enhancer of rudimentary homolog (NP_001172092.1) in Sus scrofa

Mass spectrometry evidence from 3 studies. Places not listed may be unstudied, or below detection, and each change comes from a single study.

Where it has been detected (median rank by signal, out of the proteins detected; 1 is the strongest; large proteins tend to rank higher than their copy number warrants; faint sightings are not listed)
• muscle satellite cells: #290 of 2700 (1 study)
• heart: #620 of 1700 (1 study)
• skeletal muscle: #950 of 2100 (1 study)
• skeletal muscle (thigh): #880 of 1700 (1 study)